Title: I79_022519 glutathione transferase in Cricetulus griseus

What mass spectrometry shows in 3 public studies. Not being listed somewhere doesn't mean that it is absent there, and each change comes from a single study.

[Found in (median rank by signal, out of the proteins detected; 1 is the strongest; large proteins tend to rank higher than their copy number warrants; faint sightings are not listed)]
- CHO-K1 cells  no. 2700 of 4400 (1 study)

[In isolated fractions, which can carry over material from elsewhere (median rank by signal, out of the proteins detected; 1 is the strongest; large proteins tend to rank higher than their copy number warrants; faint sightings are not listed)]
- CHO cells, subcellular fractions pooled  no. 280 of 4600 (1 study)
- CHO cells, culture medium  no. 390 of 1400 (1 study)

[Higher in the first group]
- monoclonal antibody-producing CHO-K1 cells grown in serum-free suspension culture; temperature shift to 31 °C (24 h after shift) vs 37 °C control: 1.6x (n=3)